== Proteins in roots of the susceptible potato cultivar Iwa infected with Spongospora subterranea [1-500 of 3004] ==

Potato plantlets of cultivar Iwa, which is highly susceptible to powdery scab and root disease, were dipped in a spore suspension of Spongospora subterranea. They were then grown in inoculated potting mix in a greenhouse until root galls appeared, about six weeks later. Spongospora subterranea is an obligate biotrophic plasmodiophorid that can only grow inside living host cells. Whole infected roots were washed and their proteins searched against both potato and pathogen sequences.

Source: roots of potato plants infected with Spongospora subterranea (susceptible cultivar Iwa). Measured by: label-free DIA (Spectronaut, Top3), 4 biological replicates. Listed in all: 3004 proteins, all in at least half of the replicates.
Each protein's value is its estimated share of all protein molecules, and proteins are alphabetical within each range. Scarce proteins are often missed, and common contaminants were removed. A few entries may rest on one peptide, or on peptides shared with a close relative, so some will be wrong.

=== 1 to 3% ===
- LOC102599070, Kunitz-type protease inhibitor [M1B8C8]
- LOC102604938, 40S ribosomal protein S10 [Q2XTB2]
- M1CUT3, 60S ribosomal protein L9
- RPL13, 60S ribosomal protein L13 [Q3HRY7]

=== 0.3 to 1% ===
- A0A0H5R3W2, 60S ribosomal protein L13a from Spongospora subterranea
- GLUB2, Lichenase [M1BRV3]
- LOC102577601, 60S ribosomal protein L7a [Q2XPW4]
- LOC102581076, Peroxidase [M1CE55]
- LOC102584420, Glycoprotein [M1BSG3]
- LOC102584490, Non-reducing end alpha-L-arabinofuranosidase [M1AAV4]
- LOC102585678, Glutamate dehydrogenase [M1AFA9]
- LOC102586212, Monodehydroascorbate reductase [M0ZSA3]
- LOC102586268, Ribosomal protein L27a [Q3HVL2]
- LOC102587574, 30S ribosomal protein S15, chloroplastic [M1A9V7]
- LOC102589372, Peroxidase [M1A2Z2]
- LOC102589441, PR1 protein [M1A2A4]
- LOC102591365, Isocitrate dehydrogenase [M1D530]
- LOC102597208, 60S ribosomal protein L27 [M1CK17]
- LOC102598170, 40S ribosomal protein S12 [M1CBU3]
- LOC102600369, UDP-arabinopyranose mutase [M1B8D0]
- LOC102601557, Ribosomal protein S9 [M1CY42]
- LOC102602891, Aspartic proteinase nepenthesin-1 [M0ZW73]
- LOC102603301, 60S ribosomal protein L36 [K7W5I7]
- LOC102604160, 40S ribosomal protein S19 [M1BB68]
- M1AKU4, Sinapyl alcohol dehydrogenase 2
- M1BLP4, Erwinia induced protein 1
- M1C0Q2, ATP synthase subunit alpha, mitochondrial
- M1CZG8, 60S ribosomal protein L35
- WIN2, Wound-induced protein WIN2 [P09762]

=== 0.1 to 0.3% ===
- A0A0H5QS67, Histone H4 from Spongospora subterranea
- A0A0H5R3P7, Small ribosomal subunit protein uS4 N-terminal domain-containing protein from Spongospora subterranea
- A4UV11, 60S ribosomal protein L34
- AC100/AC101, Actin-100 [P30172]
- APX, Cytosolic ascorbate peroxidase 1 [M1CY45]
- CAT1, Catalase [M1CVH4]
- CAT2, Catalase isozyme 2 [P55312]
- CHTB1, Endochitinase 1 [P52403]
- LOC102577682, 50S ribosomal protein L22, chloroplastic [Q307X7]
- LOC102577686, ADP-ribosylation factor 1 [Q38HU6]
- LOC102577693, 40S ribosomal protein S8 [M1BV84]
- LOC102577740, Cysteine synthase [M1D5N3]
- LOC102577793, 40S ribosomal protein S15a-1 [Q3HRZ3]
- LOC102577816, Fructokinase [Q307Z3]
- LOC102577817, Proteasome subunit alpha type [Q38M52]
- LOC102578500, Malic enzyme [M0ZRW2]
- LOC102579753, Serine/threonine-protein kinase PBS1 [M1BX88]
- LOC102580232, Polygalacturonase [M1D4K8]
- LOC102580870, Miraculin [M1B864]
- LOC102580952, Malic enzyme [M1D7J7]
- LOC102580984, Ly200 [M0ZQH0]
- LOC102581154, DOMON domain-containing protein [M1A3E1]
- LOC102581342, Proteasome subunit alpha type [M1CPW5]
- LOC102581781, 40S ribosomal protein S2 [M1CBF6]
- LOC102581894, Multicopper oxidase [M1A0X0]
- LOC102582055, 40S ribosomal protein S12 [M1CSI4]
- LOC102582199, Adenosylhomocysteinase [M0ZZV7]
- LOC102582578, PR10 [M0ZMA9]
- LOC102582763, 40S ribosomal protein S30 [M0ZQX8]
- LOC102583368, Monodehydroascorbate reductase [M1AWV2]
- LOC102583397, Aspartic proteinase nepenthesin-1 [M1A3D8]
- LOC102583454, Hin1 [M1CQ41]
- LOC102583499, 60S ribosomal protein L8 [M1BZ12]
- LOC102584040, 60S ribosomal protein L8 [M1CCA0]
- LOC102584118, Hin1 [M1CQK0]
- LOC102584460, ATP synthase subunit beta [M1A5X1]
- LOC102584527, 4-hydroxy-4-methyl-2-oxoglutarate aldolase [M1ASF0]
- LOC102584625, Histone H3 [M0ZKT2]
- LOC102584780, Osmotin [M0ZTN1]
- LOC102584826, 60S ribosomal protein L13a [Q3HRW1]
- LOC102584908, Ribosomal protein L11 [Q307Y8]
- LOC102585421, Ethylene-responsive proteinase inhibitor 1 [M0ZTQ3]
- LOC102585572, 60S ribosomal protein L18 [M1CAV1]
- LOC102585829, 60S ribosomal protein L9 [M1CD37]
- LOC102585990, Peroxidase [M1CCJ9]
- LOC102586281, 60S ribosomal protein L35a [M1AVU1]
- LOC102586975, Annexin [M0ZNV9]
- LOC102587187, Ribosomal protein [M1D3L2]
- LOC102587601, 60S ribosomal protein L13a [M1ACS2]
- LOC102587698, Aconitate hydratase [M1CTR3]
- LOC102588385, Ribosomal protein S9 [M0ZY89]
- LOC102589321, Aspartate aminotransferase [M1AQQ4]
- LOC102589424, Cinnamyl alcohol dehydrogenase [M1BA01]
- LOC102589455, NADH dehydrogenase [M1CZH5]
- LOC102589491, Chorismate synthase [M1C9E1]
- LOC102589564, Glyceraldehyde-3-phosphate dehydrogenase [M1ASG7]
- LOC102589601, 60S ribosomal protein L12 [M1D6Y3]
- LOC102589745, Histone H2A [M1B9J7]
- LOC102589955, 60S ribosomal protein L13 [M1CVD3]
- LOC102589996, Fasciclin-like arabinogalactan protein 1 [M1AJW5]
- LOC102590030, Peroxidase [M1A2Y4]
- LOC102590167, 60S ribosomal protein L1 [K7XKT4]
- LOC102590298, Histone H4 [M1B9C1]
- LOC102590326, Peroxidase [M1BC20]
- LOC102590350, Subtilisin-like protease [M1BBG6]
- LOC102590529, 40S ribosomal protein S24 [M1BPE5]
- LOC102591246, NtRab11D [M1BC21]
- LOC102591288, Proteasome subunit beta [M0ZVJ6]
- LOC102591315, Aldehyde dehydrogenase [M1C9T0]
- LOC102591413, V-ATPase 69 kDa subunit [M1CTC4]
- LOC102592103, Proteasome subunit beta [M1ALA3]
- LOC102592368, Histone H2A [M1B1K7]
- LOC102592708, PII [M1AB44]
- LOC102593585, Glycoprotein [M1ANH5]
- LOC102595038, Glucose-6-phosphate 1-dehydrogenase [M1BT30]
- LOC102595510, Ribosomal protein L15 [M1BHF8]
- LOC102595513, 41 kD chloroplast nucleoid DNA binding protein (CND41) [M1C4F2]
- LOC102595550, Neutral leucine aminopeptidase preprotein [M1AD62]
- LOC102595856, Glycerophosphodiester phosphodiesterase [M1C102]
- LOC102596561, L24 ribosomal protein [M1AIA5]
- LOC102597025, Subtilisin-like protease [M1C2S4]
- LOC102597505, 6-phosphogluconate dehydrogenase, decarboxylating [M0ZP38]
- LOC102597653, Serine/arginine rich splicing factor [M1BI11]
- LOC102597711, Heme-binding protein [M1BJL9]
- LOC102597919, Proteasome subunit alpha type [M0ZWK0]
- LOC102598069, Ribosomal protein L3 [Q2VCJ2]
- LOC102598242, 60S ribosomal protein L21 [M1ATE7]
- LOC102599312, Glutamate dehydrogenase [M1AF78]
- LOC102599894, ATP synthase subunit beta [M1D096]
- LOC102599917, 40S ribosomal protein S27 [Q2VCJ1]
- LOC102600302, Proteasome subunit beta [M1AE64]
- LOC102600827, 40S ribosomal protein S25 [M1BWL4]
- LOC102600958, 60S ribosomal protein L27 [M1AUK8]
- LOC102601057, 40S ribosomal protein SA [M1B8D3]
- LOC102601087, Oxidoreductase [M1D2T7]
- LOC102601259, Aspartate aminotransferase [M1CPA2]
- LOC102601606, Peroxidase [M1CIW6]
- LOC102601823, Malate dehydrogenase [M1AX44]
- LOC102601908, UDP-arabinopyranose mutase [Q38M71]
- LOC102602009, CASP-like protein [M1C2I3]
- LOC102602244, Phosphopyruvate hydratase [M1C9X0]
- LOC102602313, Germin-like protein [M1BK35]
- LOC102603323, Phosphoenolpyruvate carboxylase [M1B8U1]
- LOC102603912, 6,7-dimethyl-8-ribityllumazine synthase [M1CUU8]
- LOC102604004, 60S ribosomal protein L18 [M1D4J7]
- LOC102604081, Short-chain dehydrogenase [M1B0T9]
- LOC102604123, Succinate dehydrogenase [ubiquinone] flavoprotein subunit, mitochondrial [M1B744]
- LOC102604380, Catechol oxidase [M1BMR7]
- LOC102605292, Peroxidase [M1C183]
- LOC102605742, Glyceraldehyde-3-phosphate dehydrogenase [M1CKC5]
- LOC102606393, Ribosomal protein L27a [M1BJP4]
- M0ZKK1, Histone H2A
- M0ZN48, Protein synthesis initiation factor
- M1ABS2, 60S ribosomal protein L38
- M1ACD6, 40S ribosomal protein S17
- M1AF93, 28 kDa small subunit ribosomal protein
- M1AQ00, Superoxide dismutase
- M1B1Y7, Protein kinase family protein
- M1B2K3, Phosphomannomutase
- M1B332, Multicopper oxidase
- M1B3I8, TMV induced protein 1-2
- M1B668, Glutathione S-transferase/peroxidase
- M1B8Q0, CT099
- M1BBH3, Patellin-3
- M1BFR3, 60S ribosomal protein L17
- M1BFT7, Malate dehydrogenase
- M1BKE7, Riboflavin synthase alpha chain
- M1BPP7, Pathogen-and wound-inducible antifungal protein CBP20
- M1BWI7, 40S ribosomal protein S4
- M1C451, 40S ribosomal protein S9
- M1CA24, 40S ribosomal protein S19
- M1CK16, 60S ribosomal protein L9
- M1CKD4, 50S ribosomal protein L22, chloroplastic
- M1CWI5, Glutathione reductase
- M1D0A6, Fructose-bisphosphate aldolase
- M1D1W2, NADH-ubiquinone oxidoreductase 49 kDa subunit
- M1D2Q6, Non-specific lipid-transfer protein
- M1DKY7, Glucan endo-1,3-beta-glucosidase, basic isoform 1
- MS, 5-methyltetrahydropteroyltriglutamate--homocysteine S-methyltransferase [M1CQ02]
- P12437, Suberization-associated anionic peroxidase
- P19595, UTP--glucose-1-phosphate uridylyltransferase
- Q8LK04, Glyceraldehyde-3-phosphate dehydrogenase
- RPS4, Small ribosomal subunit protein eS4 [P46300]

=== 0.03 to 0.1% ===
- 2MBCD, 2-methylacyl-CoA dehydrogenase, mitochondrial [Q9FS88]
- 34G, 14-3-3 protein [P93786]
- A0A0H5QI53, 60S ribosomal protein L36 from Spongospora subterranea
- A0A0H5R3J3, Large ribosomal subunit protein uL15/eL18 domain-containing protein from Spongospora subterranea
- A0A0H5R3K8, Uncharacterized protein from Spongospora subterranea
- A0A0H5R3M8, Tubulin alpha chain from Spongospora subterranea
- A0A0H5R3R2, 60S ribosomal protein L35 from Spongospora subterranea
- A0A0H5R3Y5, Small ribosomal subunit protein uS15 N-terminal domain-containing protein from Spongospora subterranea
- A0A0H5R406, Plectin/eS10 N-terminal domain-containing protein from Spongospora subterranea
- A0A0H5R4M9, 40S ribosomal protein S6 from Spongospora subterranea
- A0A0H5R4X9, 60S ribosomal protein L23 from Spongospora subterranea
- A0A0H5RJJ9, Large ribosomal subunit protein uL23 N-terminal domain-containing protein from Spongospora subterranea
- an34, Annexin [Q9M3H3]
- ANT, ADP,ATP carrier protein, mitochondrial [P25083]
- ANT1, ADP,ATP carrier protein, mitochondrial [P27081]
- atp1, ATP synthase subunit alpha [A0A096XTV6] from Spongospora subterranea
- CHTB2, Endochitinase 2 [P52404]
- CYN, Cyanate hydratase [M1BFS5]
- EIF5A3, Eukaryotic translation initiation factor 5A-3 [P56335]
- FES1, Cytochrome b-c1 complex subunit Rieske, mitochondrial [P37841]
- GRX3, Glutaredoxin [B3F8F4]
- IVD, Isovaleryl-CoA dehydrogenase, mitochondrial [Q9FS87]
- K7X8C6, Ubiquitin-conjugating enzyme E2 36
- LOC102577433, ATP synthase subunit gamma, mitochondrial [M1CAI4]
- LOC102577496, Ribosomal protein L19 [M1BIS3]
- LOC102577530, 40S ribosomal protein S7 [Q3HRX6]
- LOC102577548, 40S ribosomal protein S3a [Q2XPX2]
- LOC102577552, 40S ribosomal protein S10 [Q2XPV4]
- LOC102577564, Ribosomal protein L24 [M0ZSE8]
- LOC102577646, Proteasome subunit alpha type [Q38HT0]
- LOC102577647, Phosphoglycerate kinase [M1C004]
- LOC102577667, Fructose-bisphosphate aldolase [Q2PYX3]
- LOC102577718, 60S ribosomal protein L1 [M1CP75]
- LOC102577726, UTP--glucose-1-phosphate uridylyltransferase [M1B150]
- LOC102577739, 40S ribosomal protein S23 [Q38HT5]
- LOC102577765, Aspartic protease [M1BK48]
- LOC102577781, Succinate--CoA ligase [M1BSG4]
- LOC102578144, Peroxidase [M1BT03]
- LOC102578209, Nucleoside diphosphate kinase [M1D2W7]
- LOC102578219, 60S ribosomal protein L23a [M1BNS7]
- LOC102578331, Isocitrate dehydrogenase [M1B148]
- LOC102578408, Tyramine hydroxycinnamoyl transferase [M1B6L0]
- LOC102578694, Acetylornithine transaminase [M1C2U6]
- LOC102578812, NADH dehydrogenase [ubiquinone] flavoprotein 1, mitochondrial [Q43840]
- LOC102578939, Cysteine proteinase 3 [M1BN40]
- LOC102579003, LeArcA1 protein [M1BAM8]
- LOC102579230, Profilin [M0ZHB2]
- LOC102579349, RNA binding protein [M1AY37]
- LOC102579393, Ferredoxin--NADP reductase, chloroplastic [M1AUU9]
- LOC102579519, Gibberellin receptor GID1 [M1DLU7]
- LOC102580092, Peroxidase [M1BAK2]
- LOC102580230, Elongation factor 1-gamma [M1BA84]
- LOC102580345, Sm domain-containing protein [M0ZS84]
- LOC102580455, Chorismate synthase [M1BB91]
- LOC102580456, Heparanase [M1D0Z2]
- LOC102581092, Glutathione reductase [M1AC63]
- LOC102581132, Dicyanin [M1D1U0]
- LOC102581235, 40S ribosomal protein S17 [M1CQL1]
- LOC102581405, Auxin repressed/dormancy associated protein [M1CWT7]
- LOC102581491, Pre-pro-cysteine proteinase [M0ZWD8]
- LOC102581967, Glucan endo-1,3-beta-D-glucosidase [M1AGV0]
- LOC102582102, Chaperonin-60kD, ch60 [M1CL95]
- LOC102582110, Carboxypeptidase [M1C2B1]
- LOC102582238, Profilin [M1BLC8]
- LOC102582252, Small nuclear ribonucleoprotein G [M1C7S5]
- LOC102582419, Aminotransferase [M1AYY7]
- LOC102582462, Pyruvate kinase [M1CLW5]
- LOC102582502, ATPase inhibitor [M1C5A1]
- LOC102582711, 60S ribosomal protein L10 [M0ZQY7]
- LOC102582717, Proteasome subunit alpha type [M0ZT51]
- LOC102582935, Xaa-Pro aminopeptidase 1 [M1AYH9]
- LOC102582943, 60S ribosomal protein L22 [M1CAU6]
- LOC102583107, Glutathione transferase [M1B647]
- LOC102583123, Thioredoxin-dependent peroxiredoxin [M1CQK3]
- LOC102583424, 60S ribosomal protein L31 [M0ZHK6]
- LOC102583463, Triosephosphate isomerase, chloroplastic [M0ZMS6]
- LOC102583732, Thioredoxin-dependent peroxiredoxin [M1BCP7]
- LOC102583739, Glutaredoxin-dependent peroxiredoxin [M1AHZ8]
- LOC102583796, Carbohydrate esterase [M1AG18]
- LOC102583874, Proteasome subunit alpha type [M1BWH6]
- LOC102583921, Peroxidase [M1A251]
- LOC102583953, NADPH quinone oxidoreductase [M1C1K7]
- LOC102584052, UDP-arabinopyranose mutase [M1CAG8]
- LOC102584139, PS60 protein [M1CV37]
- LOC102584705, Polygalacturonase [M1AWV7]
- LOC102584844, Beta-glucosidase [M1CZN6]
- LOC102584948, ATP citrate synthase [M1A0G4]
- LOC102585121, Glutathione transferase [M1CVI5]
- LOC102585140, Small nuclear ribonucleoprotein-associated protein [M1BYF7]
- LOC102585175, Nt-rab6 protein [M0ZN87]
- LOC102585502, Peroxidase [M1AY17]
- LOC102585503, Aminotransferase ybdL [M1CTZ8]
- LOC102585835, (3R)-hydroxymyristoyl-[acyl-carrier-protein] dehydratase [M1AXW2]
- LOC102585856, Glucose-6-phosphate isomerase [M1AZE4]
- LOC102586018, Clathrin assembly protein [M1BAP5]
- LOC102586102, Arginine biosynthesis bifunctional protein ArgJ, chloroplastic [M1AHA1]
- LOC102586137, L-gulonolactone oxidase [M1A3M5]
- LOC102586320, Hydrolase, hydrolyzing O-glycosyl compounds [M1D1P2]
- LOC102586327, Peroxidase [M1CCK0]
- LOC102586395, Histone H1 [M1BRI8]
- LOC102586404, Cysteine protease [M1ADW0]
- LOC102586424, Osmotin [M0ZTQ4]
- LOC102586955, Ribosomal protein [M1CEF5]
- LOC102587193, Protein CutA, chloroplastic [M1AZE6]
- LOC102587231, Small GTPase Rab2 [M0ZRH9]
- LOC102587305, Glucose acyltransferase [M1CEV5]
- LOC102587452, Thaliana 60S ribosomal protein L7 [M1CVC9]
- LOC102588101, Pectinesterase [M1AM36]
- LOC102588156, Aspartyl aminopeptidase [M1B818]
- LOC102588362, Ribosome-recycling factor, chloroplastic [M1BPE8]
- LOC102588377, Peroxidase [M1D5G4]
- LOC102588440, 5-methyltetrahydropteroyltriglutamate--homocysteine S-methyltransferase [M1AGR8]
- LOC102588555, Transketolase [M1A9Z4]
- LOC102588872, L24 ribosomal protein [M1DA81]
- LOC102588879, Ribosomal protein L25 [Q3HRX7]
- LOC102588937, Probable quinone oxidoreductase [M1BY78]
- LOC102589010, 40S ribosomal protein S20 [M0ZUN9]
- LOC102589020, UDP-arabinopyranose mutase [K7XKT7]
- LOC102589264, Succinate dehydrogenase [ubiquinone] iron-sulfur subunit, mitochondrial [M1AY79]
- LOC102589351, Aconitate hydratase [M1AGW8]
- LOC102589759, UDP-glucuronate decarboxylase 1 [M1CNI7]
- LOC102589825, V-type proton ATPase subunit G [Q2V994]
- LOC102590002, Pyridoxine biosynthesis protein isoform A [M1CZB0]
- LOC102590131, Pathogen-related protein [M1CBG1]
- LOC102590241, Short chain alcohol dehydrogenase [M1AFF5]
- LOC102590282, 40S ribosomal protein S15 [Q2V999]
- LOC102590419, Succinate--CoA ligase [M1BCU6]
- LOC102590512, 40S ribosomal protein S3a [Q2XPX9]
- LOC102590727, Nuclear acid binding protein [M1A272]
- LOC102590772, Isochorismatase [M1BCU5]
- LOC102591005, GTP-binding protein [M1AJW6]
- LOC102591221, Carboxypeptidase [M1AAI5]
- LOC102591575, Aldehyde dehydrogenase [M0ZHF7]
- LOC102591927, Glutathione s-transferase [M0ZNL5]
- LOC102592193, PRA1 family protein [M0ZRA8]
- LOC102592473, Constitutive plastid-lipid associated protein [M1B547]
- LOC102592694, Glyceraldehyde-3-phosphate dehydrogenase [K7WNY2]
- LOC102592795, 40S ribosomal protein S29 [M1CKH6]
- LOC102592819, Miraculin-like [M1AMX8]
- LOC102592860, Carboxypeptidase [M0ZND7]
- LOC102592995, ATP synthase subunit O, mitochondrial [M1A9C1]
- LOC102593067, Calcium ion binding protein [M1CTW1]
- LOC102593181, Pyruvate kinase [M1CQ92]
- LOC102593200, Histone H2B [M1CUG9]
- LOC102593249, Heat shock protein 70-3 [M0ZHT9]
- LOC102593526, Aquaporin TIP2 [M1CIC6]
- LOC102593587, LysM domain GPI-anchored protein 1 [M0ZJZ8]
- LOC102593609, S-formylglutathione hydrolase [M1AYK4]
- LOC102593980, Vacuolar proton pump subunit B [M0ZV40]
- LOC102594119, Cysteine-rich extensin-2 [M0ZR31]
- LOC102594243, NADH-ubiquinone oxidoreductase 75 kDa subunit, mitochondrial [M1B117]
- LOC102594318, 60S ribosomal protein L6 [M1AFN7]
- LOC102594660, Thaliana 60S ribosomal protein L7 [M1BRF8]
- LOC102594919, Carboxypeptidase [M1CB98]
- LOC102595018, 4-hydroxyphenylpyruvate dioxygenase [M1BHZ7]
- LOC102595049, Subtilisin-like protease [M1CC25]
- LOC102595051, Ribosomal protein L30e [M1BM03]
- LOC102595078, Proteasome subunit beta [M1C263]
- LOC102595124, Peptidylprolyl isomerase [M1D743]
- LOC102595368, P69E protein [M1DUG5]
- LOC102595372, Citrate synthase [M1CTV7]
- LOC102595472, Dihydroorotase [M1CRG6]
- LOC102595588, Phosphopyruvate hydratase [M1ARI7]
- LOC102595687, Subtilase family protein [M1A1D2]
- LOC102595769, Ketol-acid reductoisomerase [M1BTT7]
- LOC102595943, Phosphopyruvate hydratase [M0ZSD6]
- LOC102596046, Proteasome subunit alpha type [Q38HT8]
- LOC102596062, Phenylcoumaran benzylic ether reductase [M0ZWA9]
- LOC102596065, Serine hydroxymethyltransferase [M1CVE4]
- LOC102596198, Polygalacturonase inhibitor protein [M1C0H5]
- LOC102596820, Aldo-keto reductase [M0ZN11]
- LOC102597739, 6-phosphogluconate dehydrogenase, decarboxylating [M1CCQ2]
- LOC102597847, Transaminase mtnE [M1CKI9]
- LOC102598276, Peroxidase [M1AVB2]
- LOC102598291, 28 kDa ribonucleoprotein, chloroplastic [M1B7W8]
- LOC102598345, Aldehyde dehydrogenase family 7 member A1 [M1C3G7]
- LOC102598765, Malic enzyme [M1CIA9]
- LOC102598896, Proteasome subunit beta [M1D5K4]
- LOC102599008, Carbon-nitrogen hydrolase family protein [M1BQ63]
- LOC102599013, Glutathione transferase [M1ANN8]
- LOC102599296, Dihydrolipoyl dehydrogenase [M1CL70]
- LOC102599305, DUF1338 domain-containing protein [M1BHQ9]
- LOC102599350, Farnesyl pyrophosphate synthase [M1CX22]
- LOC102599463, Thioredoxin reductase [M1B2B9]
- LOC102599485, Lactoylglutathione lyase [M1BCZ9]
- LOC102599540, Copper ion binding protein [M0ZQ95]
- LOC102599627, Proteasome subunit alpha type [M1AKV3]
- LOC102599650, Glutathione-s-transferase theta, gst [M1A1R9]
- LOC102599656, Ribosomal protein [M1BQ50]
- LOC102599862, ATP synthase subunit e, mitochondrial [M0ZN04]
- LOC102600259, Protein MYG1 [M1AJA2]
- LOC102600375, Glyoxalase I [M0ZHD0]
- LOC102600468, 60S ribosomal protein L6 [M1C6A5]
- LOC102600700, Methylmalonate-semialdehyde dehydrogenase (CoA acylating) [M1AQ24]
- LOC102600891, Gamma-ECS [M1AWB9]
- LOC102600915, 3-phosphoshikimate 1-carboxyvinyltransferase [M1CGC9]
- LOC102600937, Plasma membrane polypeptide [M1ASR2]
- LOC102600953, 5'-nucleotidase [M1AUW5]
- LOC102601109, Cysteine proteinase inhibitor [M1C2L8]
- LOC102601131, NtPRp27 [M1CF68]
- LOC102601207, Nucleolar phosphoprotein [M1AHF2]
- LOC102601245, Agmatine deiminase [M0ZJ08]
- LOC102601339, Uncharacterized protein [M1CVF9]
- LOC102601402, 60S ribosomal protein L6 [M1B0U4]
- LOC102601472, S-methyl-5-thioribose kinase [M1CFQ4]
- LOC102601657, Thaliana 60S ribosomal protein L7 [M1BV98]
- LOC102601976, Universal stress protein family protein [M1AUH6]
- LOC102602024, C-7 protein [M1B690]
- LOC102602027, Subtilisin-like protease [M1DGN4]
- LOC102602051, Glutathione-S-transferase [M0ZQ25]
- LOC102602148, 60S ribosomal protein L18a [Q308A3]
- LOC102602353, Glutathione S-transferase/peroxidase [M1B672]
- LOC102603227, Beta-ureidopropionase [M1CTZ5]
- LOC102603339, 6-phosphogluconate dehydrogenase, decarboxylating [M1DSQ9]
- LOC102603624, Heat shock cognate 70 kDa protein 2 [M1BNR4]
- LOC102603715, Protein transport protein SEC61 subunit gamma [M1CKS0]
- LOC102604138, Carboxypeptidase [M1D2F3]
- LOC102604354, Diphosphomevalonate decarboxylase [M1C7S0]
- LOC102604516, ADP,ATP carrier protein [M1D6A3]
- LOC102604539, Heterogeneous nuclear ribonucleoprotein 27C [M1BFS0]
- LOC102604541, Succinate dehydrogenase subunit 5, mitochondrial [M1AE00]
- LOC102604551, Pyruvate decarboxylase [M1D0M1]
- LOC102604729, Ripening regulated protein DDTFR10 [Q308A7]
- LOC102604977, Heat shock cognate protein 80 [M1B583]
- LOC102604998, 60S ribosomal protein L4/L1 [M1ARJ5]
- LOC102605442, Dihydrolipoyl dehydrogenase [M1CL86]
- LOC102605869, Superoxide dismutase [M0ZHX5]
- LOC102605944, B12D protein [M1C9M8]
- LOC102606036, Amino acid binding protein [M1C7R4]
- LOC102606043, Ribosomal protein [M1CHW0]
- LOC102606064, UDP-glucuronate decarboxylase 1 [M1C5Y4]
- LOC102606140, Malate dehydrogenase [M1B8S4]
- LOC102606211, Dihydroxy-acid dehydratase [M1BNJ2]
- LOC102606220, DOMON domain-containing protein [M1CGQ7]
- LOC102606380, Enoyl-acyl-carrier-protein reductase [M1ATD0]
- LOC102606431, NADH-ubiquinone oxidoreductase 24 kDa subunit, mitochondrial [M1BP60]
- LOC107057869, ATP binding protein [M1CNE8]
- LOC107059767, Uncharacterized protein [M1DWA0]
- LOC107062346, Peptide-N4-(N-acetyl-beta-glucosaminyl)asparagine amidase A [M1CNG9]
- M0ZI55, LEA_2 domain-containing protein
- M0ZI69, Isocitrate dehydrogenase
- M0ZK51, Phosphoglycerate mutase (2,3-diphosphoglycerate-independent)
- M0ZPG9, Glutathione S-transferase omega
- M0ZRY6, Isochorismatase domain-containing protein
- M0ZSG4, Polygalacturonase
- M0ZSL3, Calreticulin
- M0ZV98, 60S ribosomal protein L7a
- M0ZVP6, Small nuclear ribonucleoprotein Sm D3
- M1A028, Dihydrolipoyl dehydrogenase
- M1A288, Glutaredoxin-dependent peroxiredoxin
- M1A2V5, Superoxide dismutase
- M1A470, ArcA2 protein
- M1A5H7, 40S ribosomal protein S11
- M1A5U6, Tropinone reductase II
- M1A8L5, Peroxidase
- M1A957, Aldehyde oxidase
- M1AA55, Glyoxalase II
- M1AED5, Elongation factor 1-alpha
- M1AHX8, Xyloglucanase inhibitor
- M1AJY5, Lectin kinase
- M1ANS7, Cathepsin B-like cysteine proteinase
- M1APC4, Acidic class II 1,3-beta-glucanase
- M1AW94, Peptidase M1 family protein
- M1B024, GTP-binding protein
- M1B0U7, Fumarylacetoacetase
- M1B1W6, ADP-ribosylation factor
- M1B359, NAD(P)H dehydrogenase (quinone)
- M1B539, 40S ribosomal protein S8
- M1B8D5, Alpha-galactosidase
- M1BBG5, Subtilisin-like protease
- M1BF26, Mannan endo-1,4-beta-mannosidase
- M1BFJ1, Patatin
- M1BFJ8, Branched-chain-amino-acid aminotransferase
- M1BI71, 14-3-3 protein
- M1BLN9, Expansin
- M1BMA0, LEDI-5c protein
- M1BMA2, LEDI-5c protein
- M1BMR5, Catechol oxidase
- M1BRR7, Pectin acetylesterase
- M1BS91, 40S ribosomal protein S8
- M1BUH4, Elicitor-inducible protein EIG-J7
- M1BV76, Peroxidase
- M1BWY1, Ribose-phosphate pyrophosphokinase 4
- M1BX50, ML domain protein
- M1BXE7, Lysosomal Pro-X carboxypeptidase
- M1BXI3, L24 ribosomal protein
- M1BY28, Ubiquitin-like domain-containing protein
- M1C3W2, Hydrolase
- M1C452, Ribulose-phosphate 3-epimerase, cytoplasmic isoform
- M1CB05, Histone H2A
- M1CCK1, Peroxidase
- M1CIJ0, ATP synthase epsilon subunit 1
- M1CK72, Pyruvate dehydrogenase E1 component subunit beta
- M1CKB2, 40S ribosomal protein SA
- M1CKW2, Ribosomal protein L41
- M1CL08, Laccase
- M1CN24, Heat shock protein 70
- M1CNK1, Triosephosphate isomerase
- M1CPM6, Transaldolase
- M1CPW0, Nascent polypeptide associated complex alpha
- M1CQP6, Fructose-bisphosphate aldolase
- M1CSJ1, Dehydratase family
- M1CWU2, LEXYL2 protein
- M1CWU3, LEXYL2 protein
- M1CY18, Peptide-N4-(N-acetyl-beta-glucosaminyl)asparagine amidase A
- M1CYG2, Ectonucleotide pyrophosphatase/phosphodiesterase
- M1D2T1, Nt-rab7c protein
- M1D3N1, Adenosine kinase
- NAD(P)H:QR, NAD(P)H:quinone oxidoreductase [M1A3D0]
- NDPK1, Nucleoside diphosphate kinase [D5ILC3]
- P04045, Alpha-1,4 glucan phosphorylase L-1 isozyme, chloroplastic/amyloplastic
- P22200, Pyruvate kinase, cytosolic isozyme
- P37829, Fructokinase
- P42055, Mitochondrial outer membrane protein porin of 34 kDa
- P49039, Sucrose synthase
- P52903, Pyruvate dehydrogenase E1 component subunit alpha, mitochondrial
- P80471, Light-induced protein, chloroplastic
- P93784, 14-3-3-like protein 16R
- PCAS-2, Bifunctional L-3-cyanoalanine synthase/cysteine synthase 2, mitochondrial [Q9FS29]
- PEST2, Pectinesterase [M1AIV9]
- PFK, ATP-dependent 6-phosphofructokinase [M1CE05]
- PGM1, Phosphoglucomutase, cytoplasmic [Q9M4G4]
- PPC1, Phosphoenolpyruvate carboxylase [P29196]
- PURA, Adenylosuccinate synthetase, chloroplastic [M1C6L7]
- Q2XPV8, 40S ribosomal protein S3a
- Q41418, 14-3-3-like protein
- RPS6a, 40S ribosomal protein S6 [Q3HVK4]
- UBI3, Ubiquitin-ribosomal protein eS31 fusion protein [P62981]

Almost all identified proteins come from potato, because pathogen proteins are diluted by the much larger host proteome. Cytosolic ribosomal proteins dominate the top of the list. They sit alongside defence-related proteins such as a Kunitz-type protease inhibitor, several peroxidases, PR1, PR10, wound-induced protein WIN2 and thaumatin, which fits a root under pathogen attack.